PIANP, PILR alpha-associated neural protein in Homo sapiens [Q8IYJ0]

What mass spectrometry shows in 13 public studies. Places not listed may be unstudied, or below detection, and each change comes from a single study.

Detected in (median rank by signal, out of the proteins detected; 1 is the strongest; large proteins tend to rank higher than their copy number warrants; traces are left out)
- cerebrospinal fluid: rank 340 of 1100 (10 studies, middle half 210 to 460)
- prefrontal cortex: rank 5400 of 8500 (1 study)

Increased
- human hiPSC-derived Ngn2-induced neurons vs human hiPSCs | Ngn2-induced neurons (18 days) vs hiPSCs | quantified only in iN neurons (n=2)

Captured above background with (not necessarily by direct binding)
- cell surface of human 293T cells | biotinylated glycoproteins vs non-biotinylated background, parental cells | quantified only in PAR surface (n=4)
- cell surface of human 293T cells | biotinylated glycoproteins vs non-biotinylated background, TECPR2 mutant cells | quantified only in MUT surface (n=4)

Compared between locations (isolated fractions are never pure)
- Homo sapiens cerebrospinal fluid | extracellular vesicles vs input CSF | quantified only in input CSF (n=2, technical repeats)